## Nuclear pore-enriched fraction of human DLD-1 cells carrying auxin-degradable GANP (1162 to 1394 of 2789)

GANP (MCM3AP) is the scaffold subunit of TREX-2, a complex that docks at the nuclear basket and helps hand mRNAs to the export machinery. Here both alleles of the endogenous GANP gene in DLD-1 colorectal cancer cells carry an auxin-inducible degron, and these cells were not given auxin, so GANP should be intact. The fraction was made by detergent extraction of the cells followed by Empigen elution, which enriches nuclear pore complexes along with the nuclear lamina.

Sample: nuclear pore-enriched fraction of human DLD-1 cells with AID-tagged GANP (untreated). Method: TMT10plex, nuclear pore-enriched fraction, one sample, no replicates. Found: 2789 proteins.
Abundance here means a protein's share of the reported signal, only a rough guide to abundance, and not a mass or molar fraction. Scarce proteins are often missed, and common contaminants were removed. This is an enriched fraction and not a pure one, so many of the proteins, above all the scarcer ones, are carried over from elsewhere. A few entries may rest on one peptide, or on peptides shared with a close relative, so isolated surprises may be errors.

Ephrin type-A receptor 2 (EPHA2) [P29317]: 88 ppm; ATP-dependent RNA helicase DDX54 (DDX54) [Q8TDD1]: 88 ppm; Putative ATP-dependent RNA helicase DHX57 (DHX57) [Q6P158]: 88 ppm; Small ribosomal subunit protein eS6 (RPS6) [P62753]: 88 ppm; Protein CMSS1 (CMSS1) [Q9BQ75]: 87 ppm; Lysine-rich nucleolar protein 1 (KNOP1) [Q1ED39]: 87 ppm; Laminin subunit alpha-3 (LAMA3) [Q16787]: 87 ppm; SH3 and PX domain-containing protein 2B (SH3PXD2B) [A1X283]: 87 ppm; Mitogen-activated protein kinase kinase kinase kinase 4 (MAP4K4) [O95819]: 87 ppm; Acetyl-CoA acetyltransferase, mitochondrial (ACAT1) [P24752]: 87 ppm; Sister chromatid cohesion protein PDS5 homolog A (PDS5A) [Q29RF7]: 87 ppm; Mitochondrial inner membrane m-AAA protease component AFG3L2 (AFG3L2) [Q9Y4W6]: 87 ppm; Sorbin and SH3 domain-containing protein 2 (SORBS2) [O94875]: 87 ppm; TNF receptor-associated factor 4 (TRAF4) [Q9BUZ4]: 87 ppm; Large ribosomal subunit protein uL6 (RPL9) [P32969]: 87 ppm; Mediator of RNA polymerase II transcription subunit 8 (MED8) [Q96G25]: 86 ppm; FERM, ARHGEF and pleckstrin domain-containing protein 1 (FARP1) [Q9Y4F1]: 86 ppm; Signal recognition particle 9 kDa protein (SRP9) [P49458]: 86 ppm; RING1 and YY1-binding protein (RYBP) [Q8N488]: 86 ppm; PAX-interacting protein 1 (PAXIP1) [Q6ZW49]: 86 ppm; Large ribosomal subunit protein P2 (RPLP2) [P05387]: 86 ppm; Leucine zipper putative tumor suppressor 2 (LZTS2) [Q9BRK4]: 86 ppm; Delta(14)-sterol reductase LBR (LBR) [Q14739]: 85 ppm.
Protein CUSTOS (CUSTOS) [Q96C57]: 85 ppm; WD repeat-containing protein 48 (WDR48) [Q8TAF3]: 85 ppm; Leucine-rich repeat flightless-interacting protein 1 (LRRFIP1) [Q32MZ4]: 85 ppm; Rho guanine nucleotide exchange factor 2 (ARHGEF2) [Q92974]: 85 ppm; Small ribosomal subunit protein uS11 (RPS14) [P62263]: 85 ppm; Paired amphipathic helix protein Sin3b (SIN3B) [O75182]: 85 ppm; Nucleoplasmin-3 (NPM3) [O75607]: 85 ppm; Myomegalin (PDE4DIP) [Q5VU43]: 85 ppm; Transcription elongation factor SPT4 (SUPT4H1) [P63272]: 85 ppm; Stress-induced-phosphoprotein 1 (STIP1) [P31948]: 85 ppm; Leukocyte receptor cluster member 8 (LENG8) [Q96PV6]: 84 ppm; Nck-associated protein 1 (NCKAP1) [Q9Y2A7]: 84 ppm; Electrogenic aspartate/glutamate antiporter SLC25A13, mitochondrial (SLC25A13) [Q9UJS0]: 84 ppm; BRISC and BRCA1-A complex member 1 (BABAM1) [Q9NWV8]: 84 ppm; Echinoderm microtubule-associated protein-like 3 (EML3) [Q32P44]: 83 ppm; rRNA methyltransferase 3, mitochondrial (MRM3) [Q9HC36]: 83 ppm; Pre-mRNA-splicing factor SYF1 (XAB2) [Q9HCS7]: 83 ppm; Transcriptional regulator Kaiso (ZBTB33) [Q86T24]: 83 ppm; HMG domain-containing protein 4 (HMGXB4) [Q9UGU5]: 83 ppm; High mobility group nucleosome-binding domain-containing protein 3 (HMGN3) [Q15651]: 83 ppm; Dihydrolipoyllysine-residue acetyltransferase component of pyruvate dehydrogenase complex, mitochondrial (DLAT) [P10515]: 83 ppm; Tripartite motif-containing protein 26 (TRIM26) [Q12899]: 83 ppm; Kinase D-interacting substrate of 220 kDa (KIDINS220) [Q9ULH0]: 82 ppm.
Protein FAM98B (FAM98B) [Q52LJ0]: 82 ppm; Major centromere autoantigen B (CENPB) [P07199]: 82 ppm; Villin-like protein (VILL) [O15195]: 82 ppm; Large ribosomal subunit protein eL24 (RPL24) [P83731]: 82 ppm; Transcription initiation factor TFIID subunit 9B (TAF9B) [Q9HBM6]: 82 ppm; Protein Shroom3 (SHROOM3) [Q8TF72]: 81 ppm; H/ACA ribonucleoprotein complex subunit 2 (NHP2) [Q9NX24]: 81 ppm; Ribosomal RNA-processing protein 7 homolog A (RRP7A) [Q9Y3A4]: 81 ppm; BRD4-interacting chromatin-remodeling complex-associated protein (BICRA) [Q9NZM4]: 81 ppm; Mediator of RNA polymerase II transcription subunit 26 (MED26) [O95402]: 81 ppm; Solute carrier family 2, facilitated glucose transporter member 1 (SLC2A1) [P11166]: 81 ppm; Probable serine carboxypeptidase CPVL (CPVL) [Q9H3G5]: 81 ppm; Kinesin-like protein KIF20A (KIF20A) [O95235]: 81 ppm; NTF2-related export protein 1 (NXT1) [Q9UKK6]: 80 ppm; Prohibitin 1 (PHB1) [P35232]: 80 ppm; Activating transcription factor 7-interacting protein 1 (ATF7IP) [Q6VMQ6]: 80 ppm; DnaJ homolog subfamily C member 13 (DNAJC13) [O75165]: 80 ppm; U3 small nucleolar RNA-associated protein 6 homolog (UTP6) [Q9NYH9]: 80 ppm; Cip1-interacting zinc finger protein (CIZ1) [Q9ULV3]: 80 ppm; Histone acetyltransferase KAT5 (KAT5) [Q92993]: 80 ppm; NAD-dependent protein deacylase sirtuin-6 (SIRT6) [Q8N6T7]: 80 ppm; Dolichyl-diphosphooligosaccharide--protein glycosyltransferase subunit MAGT1 (MAGT1) [Q9H0U3]: 80 ppm; Probable ATP-dependent RNA helicase DHX37 (DHX37) [Q8IY37]: 79 ppm.
Nuclear factor 1 C-type (NFIC) [P08651]: 79 ppm; DnaJ homolog subfamily B member 1 (DNAJB1) [P25685]: 79 ppm; E3 ubiquitin-protein ligase DTX3L (DTX3L) [Q8TDB6]: 79 ppm; Large ribosomal subunit protein eL21 (RPL21) [P46778]: 79 ppm; Calpastatin (CAST) [ENSG00000153113]: 79 ppm; Aspartate--tRNA ligase, mitochondrial (DARS2) [Q6PI48]: 79 ppm; E3 ubiquitin-protein ligase Hakai (CBLL1) [Q75N03]: 79 ppm; Phosphoglycerate kinase 1 (PGK1) [P00558]: 79 ppm; Nuclear receptor corepressor 2 (NCOR2) [Q9Y618]: 79 ppm; Nucleolar and spindle-associated protein 1 (NUSAP1) [Q9BXS6]: 78 ppm; Wings apart-like protein homolog (WAPL) [Q7Z5K2]: 78 ppm; Leucine-rich repeat flightless-interacting protein 2 (LRRFIP2) [Q9Y608]: 78 ppm; Protein disulfide-isomerase A3 (PDIA3) [P30101]: 78 ppm; Large ribosomal subunit protein eL8 (RPL7A) [P62424]: 78 ppm; CDKN2A-interacting protein (CDKN2AIP) [Q9NXV6]: 78 ppm; Alpha-centractin (ACTR1A) [P61163]: 78 ppm; T-complex protein 1 subunit theta (CCT8) [P50990]: 78 ppm; Heat shock protein HSP 90-beta (HSP90AB1) [P08238]: 78 ppm; Regulator of nonsense transcripts 1 (UPF1) [Q92900]: 78 ppm; PHD and RING finger domain-containing protein 1 (PHRF1) [Q9P1Y6]: 78 ppm; Coatomer subunit beta' (COPB2) [P35606]: 77 ppm; WD repeat-containing protein 20 (WDR20) [Q8TBZ3]: 77 ppm; INO80 complex subunit C (INO80C) [Q6PI98]: 77 ppm.
Sphingosine-1-phosphate lyase 1 (SGPL1) [O95470]: 77 ppm; DNA polymerase delta subunit 3 (POLD3) [Q15054]: 77 ppm; Transcription factor SPT20 homolog (SUPT20H) [Q8NEM7]: 77 ppm; DNA polymerase alpha catalytic subunit (POLA1) [P09884]: 77 ppm; Inhibitor of growth protein 5 (ING5) [Q8WYH8]: 77 ppm; Ribosome biogenesis protein BRX1 homolog (BRIX1) [Q8TDN6]: 76 ppm; Procollagen galactosyltransferase 1 (COLGALT1) [Q8NBJ5]: 76 ppm; Guanine nucleotide-binding protein G(I)/G(S)/G(T) subunit beta-1 (GNB1) [P62873]: 76 ppm; Enhancer of polycomb homolog 1 (EPC1) [Q9H2F5]: 76 ppm; tRNA (34-2'-O)-methyltransferase regulator WDR6 (WDR6) [Q9NNW5]: 76 ppm; PAT complex subunit CCDC47 (CCDC47) [Q96A33]: 76 ppm; Condensin complex subunit 1 (NCAPD2) [Q15021]: 76 ppm; Retinoic acid-induced protein 3 (GPRC5A) [Q8NFJ5]: 76 ppm; ATP-binding cassette sub-family C member 4 (ABCC4) [O15439]: 75 ppm; Inhibitor of growth protein 3 (ING3) [Q9NXR8]: 75 ppm; Histone H1.5 (H1-5) [P16401]: 75 ppm; Heterogeneous nuclear ribonucleoprotein U-like protein 1 (HNRNPUL1) [Q9BUJ2]: 75 ppm; Ras GTPase-activating protein-binding protein 1 (G3BP1) [Q13283]: 75 ppm; REST corepressor 3 (RCOR3) [Q9P2K3]: 75 ppm; Dihydrolipoyllysine-residue succinyltransferase component of 2-oxoglutarate dehydrogenase complex, mitochondrial (DLST) [P36957]: 74 ppm; Serine/threonine-protein kinase TAO1 (TAOK1) [Q7L7X3]: 74 ppm; WD repeat-containing protein 55 (WDR55) [Q9H6Y2]: 74 ppm; ADP/ATP translocase 2 (SLC25A5) [P05141]: 74 ppm.
General transcription factor IIF subunit 2 (GTF2F2) [P13984]: 74 ppm; Nebulette (NEBL) [O76041]: 74 ppm; Bromodomain and PHD finger-containing protein 3 (BRPF3) [Q9ULD4]: 74 ppm; Probable helicase senataxin (SETX) [Q7Z333]: 74 ppm; SAGA-associated factor 29 (SGF29) [Q96ES7]: 74 ppm; Epidermal growth factor receptor kinase substrate 8-like protein 2 (EPS8L2) [Q9H6S3]: 73 ppm; Telomerase Cajal body protein 1 (WRAP53) [Q9BUR4]: 73 ppm; Zinc finger CCHC domain-containing protein 9 (ZCCHC9) [Q8N567]: 73 ppm; 2,4-dienoyl-CoA reductase [(3E)-enoyl-CoA-producing], mitochondrial (DECR1) [Q16698]: 73 ppm; Profilin-1 (PFN1) [P07737]: 73 ppm; BUD13 homolog (BUD13) [Q9BRD0]: 72 ppm; WD repeat-containing protein 74 (WDR74) [Q6RFH5]: 72 ppm; Ubiquitin carboxyl-terminal hydrolase 7 (USP7) [Q93009]: 72 ppm; Large ribosomal subunit protein eL18 (RPL18) [Q07020]: 72 ppm; L-lactate dehydrogenase B chain (LDHB) [P07195]: 72 ppm; Serine/threonine-protein phosphatase PGAM5, mitochondrial (PGAM5) [Q96HS1]: 72 ppm; Ribosomal biogenesis protein LAS1L (LAS1L) [Q9Y4W2]: 72 ppm; SH3 domain-binding protein 4 (SH3BP4) [Q9P0V3]: 72 ppm; Gelsolin (GSN) [P06396]: 72 ppm; Menin (MEN1) [O00255]: 72 ppm; Tetratricopeptide repeat protein 14 (TTC14) [Q96N46]: 72 ppm; Vesicle-associated membrane protein-associated protein B/C (VAPB) [O95292]: 72 ppm; RNA-binding protein 3 (RBM3) [P98179]: 71 ppm.
Laminin subunit gamma-2 (LAMC2) [Q13753]: 71 ppm; Transforming growth factor beta-2 proprotein (TGFB2) [P61812]: 71 ppm; Large subunit GTPase 1 homolog (LSG1) [Q9H089]: 71 ppm; Talin-1 (TLN1) [Q9Y490]: 71 ppm; La-related protein 1 (LARP1) [Q6PKG0]: 71 ppm; Replication termination factor 2 (RTF2) [Q9BY42]: 71 ppm; 2-oxoglutarate dehydrogenase complex component E1 (OGDH) [Q02218]: 71 ppm; Chloride intracellular channel protein 1 (CLIC1) [O00299]: 71 ppm; Vesicle-fusing ATPase (NSF) [P46459]: 71 ppm; Replication protein A 32 kDa subunit (RPA2) [P15927]: 70 ppm; H/ACA ribonucleoprotein complex subunit 3 (NOP10) [Q9NPE3]: 70 ppm; Surfeit locus protein 6 (SURF6) [O75683]: 70 ppm; TBC1 domain family member 10B (TBC1D10B) [Q4KMP7]: 70 ppm; Chitinase domain-containing protein 1 (CHID1) [Q9BWS9]: 70 ppm; Protein lin-7 homolog C (LIN7C) [Q9NUP9]: 70 ppm; Vasodilator-stimulated phosphoprotein (VASP) [P50552]: 69 ppm; Erbin (ERBIN) [Q96RT1]: 69 ppm; RNA-binding protein 5 (RBM5) [P52756]: 69 ppm; NADH dehydrogenase [ubiquinone] flavoprotein 1, mitochondrial (NDUFV1) [P49821]: 69 ppm; WD repeat-containing protein 46 (WDR46) [O15213]: 69 ppm; T-complex protein 1 subunit gamma (CCT3) [P49368]: 69 ppm; Ras GTPase-activating protein-binding protein 2 (G3BP2) [Q9UN86]: 69 ppm; Histone-lysine N-methyltransferase SUV39H1 (SUV39H1) [O43463]: 69 ppm.
Syntenin-1 (SDCBP) [O00560]: 69 ppm; Putative Polycomb group protein ASXL2 (ASXL2) [Q76L83]: 68 ppm; NHS-like protein 3 (NHSL3) [Q9P206]: 68 ppm; Anillin (ANLN) [Q9NQW6]: 68 ppm; Erlin-1 (ERLIN1) [O75477]: 68 ppm; ATP-dependent RNA helicase DHX30 (DHX30) [Q7L2E3]: 68 ppm; Phenylalanine--tRNA ligase alpha subunit (FARSA) [Q9Y285]: 68 ppm; Replication factor C subunit 5 (RFC5) [P40937]: 67 ppm; G2/mitotic-specific cyclin-B1 (CCNB1) [P14635]: 67 ppm; Cathepsin D (CTSD) [P07339]: 67 ppm; Large ribosomal subunit protein uL10 (RPLP0) [P05388]: 67 ppm; Synaptotagmin-like protein 2 (SYTL2) [Q9HCH5]: 67 ppm; Actin-related protein 6 (ACTR6) [Q9GZN1]: 67 ppm; Peroxisomal bifunctional enzyme (EHHADH) [Q08426]: 67 ppm; Notchless protein homolog 1 (NLE1) [Q9NVX2]: 67 ppm; Enoyl-[acyl-carrier-protein] reductase, mitochondrial (MECR) [Q9BV79]: 67 ppm; Carboxyl-terminal PDZ ligand of neuronal nitric oxide synthase protein (NOS1AP) [O75052]: 66 ppm; Dystroglycan 1 (DAG1) [Q14118]: 66 ppm; Actin nucleation-promoting factor WASL (WASL) [O00401]: 66 ppm; Erlin-2 (ERLIN2) [O94905]: 66 ppm; Histone H2B type 1-K (H2BC12) [O60814]: 66 ppm; Protein argonaute-2 (AGO2) [Q9UKV8]: 66 ppm; C2 domain-containing protein 5 (C2CD5) [Q86YS7]: 66 ppm.
Lethal(3)malignant brain tumor-like protein 3 (L3MBTL3) [Q96JM7]: 66 ppm; KH domain-containing, RNA-binding, signal transduction-associated protein 3 (KHDRBS3) [O75525]: 66 ppm; Zinc finger MYM-type protein 3 (ZMYM3) [Q14202]: 66 ppm; Multifunctional protein CAD (CAD) [P27708]: 65 ppm; Nuclear factor 1 B-type (NFIB) [O00712]: 65 ppm; Survival motor neuron protein (SMN1) [Q16637]: 65 ppm; Myeloid leukemia factor 2 (MLF2) [Q15773]: 65 ppm; Polyhomeotic-like protein 3 (PHC3) [Q8NDX5]: 65 ppm; Methionine aminopeptidase 2 (METAP2) [P50579]: 65 ppm; GATOR2 complex protein WDR59 (WDR59) [Q6PJI9]: 65 ppm; Dual specificity tyrosine-phosphorylation-regulated kinase 1A (DYRK1A) [Q13627]: 65 ppm; Junctional adhesion molecule A (F11R) [Q9Y624]: 65 ppm; Kinesin light chain 2 (KLC2) [Q9H0B6]: 65 ppm; PHD finger protein 20 (PHF20) [Q9BVI0]: 65 ppm; Heterogeneous nuclear ribonucleoprotein H3 (HNRNPH3) [P31942]: 65 ppm; Polypyrimidine tract-binding protein 3 (PTBP3) [O95758]: 65 ppm; DNA-directed RNA polymerase II subunit RPB3 (POLR2C) [P19387]: 65 ppm; Large ribosomal subunit protein eL30 (RPL30) [P62888]: 64 ppm; Histone acetyltransferase KAT8 (KAT8) [Q9H7Z6]: 64 ppm; Nucleolar pre-ribosomal-associated protein 1 (URB1) [O60287]: 64 ppm; Rho-associated protein kinase 2 (ROCK2) [O75116]: 64 ppm; PDZ and LIM domain protein 2 (PDLIM2) [Q96JY6]: 64 ppm; Serine/threonine-protein phosphatase PP1-alpha catalytic subunit (PPP1CA) [P62136]: 64 ppm.
Host cell factor 2 (HCFC2) [Q9Y5Z7]: 64 ppm; Nicotinamide/nicotinic acid mononucleotide adenylyltransferase 1 (NMNAT1) [Q9HAN9]: 64 ppm; Vigilin (HDLBP) [Q00341]: 64 ppm; Protein Shroom2 (SHROOM2) [Q13796]: 64 ppm; BPTF-associated chromatin complex component 1 (BACC1) [Q8IXM2]: 64 ppm; Insulin receptor substrate 1 (IRS1) [P35568]: 64 ppm; DNA-directed RNA polymerases I, II, and III subunit RPABC2 (POLR2F) [P61218]: 64 ppm; Metalloproteinase inhibitor 3 (TIMP3) [P35625]: 64 ppm; Small nuclear ribonucleoprotein-associated proteins B and B' (SNRPB) [P14678]: 64 ppm; Rho GTPase-activating protein 5 (ARHGAP5) [Q13017]: 63 ppm; Microspherule protein 1 (MCRS1) [Q96EZ8]: 63 ppm; DnaJ homolog subfamily C member 9 (DNAJC9) [Q8WXX5]: 63 ppm; BRCA2-interacting transcriptional repressor EMSY (EMSY) [Q7Z589]: 63 ppm; Angiomotin-like protein 2 (AMOTL2) [Q9Y2J4]: 63 ppm; Serine/threonine-protein kinase VRK3 (VRK3) [Q8IV63]: 63 ppm; Small ribosomal subunit protein eS28 (RPS28) [P62857]: 63 ppm; Calmodulin-regulated spectrin-associated protein 1 (CAMSAP1) [Q5T5Y3]: 63 ppm; Protein ERGIC-53 (LMAN1) [P49257]: 63 ppm; Small ribosomal subunit protein uS19 (RPS15) [P62841]: 63 ppm; Ribosome quality control complex subunit NEMF (NEMF) [O60524]: 63 ppm; mRNA export factor GLE1 (GLE1) [Q53GS7]: 63 ppm; G-patch domain and KOW motifs-containing protein (GPKOW) [Q92917]: 63 ppm; Exosome complex component RRP41 (EXOSC4) [Q9NPD3]: 62 ppm.
Occludin (OCLN) [Q16625]: 62 ppm; Four and a half LIM domains protein 2 (FHL2) [Q14192]: 62 ppm; Copper homeostasis protein cutC homolog (CUTC) [Q9NTM9]: 62 ppm.